## OsJ_34867 Glucan endo-1,3-beta-glucosidase (Ec 3.2.1.39) ((1-3)-beta-glucan endohydrolase) ((1-3)-beta-glucanase) (Beta-1,3-endoglucanase) in Oryza sativa

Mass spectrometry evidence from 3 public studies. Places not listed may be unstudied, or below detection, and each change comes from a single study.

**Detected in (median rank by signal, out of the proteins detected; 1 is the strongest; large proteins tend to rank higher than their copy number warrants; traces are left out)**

cultured cells; no. 1100 of 1900 (1 study)
leaf; no. 3600 of 9100 (2 studies, 1800 to 5400)

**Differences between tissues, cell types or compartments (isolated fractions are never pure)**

Oryza sativa; seed vs leaf: 4.5x lower (n=3)